## Ifngr1 (Interferon gamma receptor 1), Rattus norvegicus

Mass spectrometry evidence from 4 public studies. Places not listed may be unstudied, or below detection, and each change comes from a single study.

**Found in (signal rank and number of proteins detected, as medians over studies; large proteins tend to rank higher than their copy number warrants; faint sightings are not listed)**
- urine: rank 830 of 1900 (1 study)
- NR8383 cells: rank 2200 of 6000 (1 study)
- heart: rank 4400 of 6700 (1 study)
- cultured neuronal cells: rank 4300 of 6300 (1 study)

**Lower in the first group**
- iE-DAP (24 h) vs untreated [rat alveolar macrophage NR8383 cells]: 1.7-fold (n=4)